# Mus musculus Nlrp4f – NACHT, LRR and PYD domains-containing protein 4F

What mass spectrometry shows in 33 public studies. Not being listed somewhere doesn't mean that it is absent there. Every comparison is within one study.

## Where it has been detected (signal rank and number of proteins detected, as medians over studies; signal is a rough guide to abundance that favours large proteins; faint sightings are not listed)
germinal vesicle oocytes — no. 13 of 3800 (2 studies, 8 to 18)
metaphase II oocytes — no. 18 of 1600 (1 study)
8-cell embryo — no. 22 of 1900 (4 studies, 14 to 35)
morula — no. 28 of 2400 (4 studies, 14 to 47)
late 2-cell embryo — no. 42 of 5200 (2 studies, 35 to 49)
2-cell embryo — no. 26 of 1800 (2 studies, 19 to 32)
MII oocytes — no. 39 of 3800 (4 studies, 27 to 65)
late 1-cell embryo — no. 48 of 5200 (2 studies, 40 to 56)
4-cell embryo — no. 28 of 1700 (4 studies, 16 to 50)
1-cell embryo — no. 32 of 2000 (2 studies, 20 to 43)
full-grown oocytes — no. 42 of 3200 (2 studies, 30 to 54)
blastocyst — no. 46 of 3100 (4 studies, 21 to 260)
oocytes — no. 44 of 2000 (8 studies, middle half 29 to 60)
oocytes and preimplantation embryos — no. 89 of 2600 (1 study)
mini-oocytes — no. 150 of 6000 (1 study)
ovary — no. 2500 of 6900 (2 studies, 1400 to 3600)
spermatogonia — no. 2700 of 5900 (2 studies, 2300 to 3100)
embryonic stem cells — no. 2800 of 5000 (5 studies, 930 to 4600)
cortical GFP-negative cells — no. 3000 of 4700 (1 study)

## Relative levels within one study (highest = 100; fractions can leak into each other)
8-cell embryo 100, metaphase II oocytes 89, morula 88, 2-cell embryo 88, down to blastocyst 40
8-cell embryo 100, late 2-cell embryo 88, MII oocytes 85, morula 84, down to blastocyst 45

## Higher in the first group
24 h of epiblast-like cell induction vs untreated — mouse embryonic stem cells (E14TG2a) differentiated towards epiblast-like cells — 5.1x (n=4)
48 h of epiblast-like cell induction vs untreated — mouse embryonic stem cells (E14TG2a) differentiated towards epiblast-like cells — 3x (n=4)
tirapazamine-resistant subline (kept in 5 µM tirapazamine) vs parental line — mouse MH22a hepatoma cells — 2.1x (n=3)
postnatal day 5 vs day 2 — oocytes isolated from mouse ovaries — 4.1x (n=6)
postnatal day 10 vs day 5 — oocytes isolated from mouse ovaries — 2.4x (n=6)

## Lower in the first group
blastocyst vs full-grown oocyte — blastocysts from C57BL/6J female x PWK/PhJ male mice, cultured in vitro from 8-cell embryos vs full-grown oocytes of C57BL/6J female mice — 9.5x (n=2)
serum/LIF steady state vs 2iL ground state — mouse E14Tg2a embryonic stem cells — quantified only in 2iL ground state (n=3)
2iL to serum/LIF for 1 day vs 2iL — mouse E14Tg2a embryonic stem cells — quantified only in 2iL ground state (n=3)
2iL to serum/LIF for 7 days vs 2iL — mouse E14Tg2a embryonic stem cells — quantified only in 2iL ground state (n=3)
96 h vs 0 h — mouse embryonic stem cell-derived gastruloids — quantified only in 0 h (n=3)
120 h vs 0 h — mouse embryonic stem cell-derived gastruloids — quantified only in 0 h (n=3)
4F mini-oocytes (day 21) vs in vivo fully grown oocytes — oocyte-like cells (mini-oocytes) induced in culture from mouse embryonic stem cells vs fully grown oocytes collected from ovaries of mice — 7.3x (n=3)
8F mini-oocytes (day 21) vs in vivo fully grown oocytes — oocyte-like cells (mini-oocytes) induced in culture from mouse embryonic stem cells vs fully grown oocytes collected from ovaries of mice — 4.9x (n=3)
Tle6 homozygous knockout vs Tle6 heterozygous — germinal vesicle oocytes of Tle6 mutant mice — 4.6x (n=3)

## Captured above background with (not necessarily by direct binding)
H3K9me3-targeted ProtA-Turbo vs IgG-targeted control, in Suv39h wild-type cells — streptavidin pull-downs after antibody-targeted ProtA-Turbo biotinylation in mouse embryonic stem cells — 2.6x (n=2)

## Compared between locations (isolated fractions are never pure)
GFP-positive interneurons vs GFP-negative cells, both sham — Mus musculus — 2x higher (n=6)